== Glycine max PM41 Seed maturation protein PM41 [Q9SWB2] ==

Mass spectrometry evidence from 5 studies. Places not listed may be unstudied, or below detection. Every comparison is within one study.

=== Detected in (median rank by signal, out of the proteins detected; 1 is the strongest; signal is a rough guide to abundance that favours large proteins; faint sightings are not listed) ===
* seed [#58 of 3500 (1 study)]
* alternative protein food [#87 of 4300 (1 study)]
* tempeh (microbial community with Glycine max) [#96 of 1100 (1 study)]
* soy milk [#37 of 160 (1 study)]
* tofu [#340 of 1300 (1 study)]
* radicle [#530 of 3100 (1 study)]